# Equus caballus Exocyst complex component (EXOC6B)

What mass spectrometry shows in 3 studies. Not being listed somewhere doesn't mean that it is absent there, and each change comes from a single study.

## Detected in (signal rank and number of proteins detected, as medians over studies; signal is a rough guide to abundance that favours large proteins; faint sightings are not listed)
  myofibroblasts — rank 2000 of 3200 (1 study)
  right atrium — rank 3000 of 4800 (1 study)
  deep digital flexor tendon — rank 2700 of 3900 (1 study)
  left atrium — rank 3000 of 4500 (1 study)
  right ventricle — rank 3100 of 4600 (1 study)
  superficial digital flexor tendon — rank 3200 of 4600 (1 study)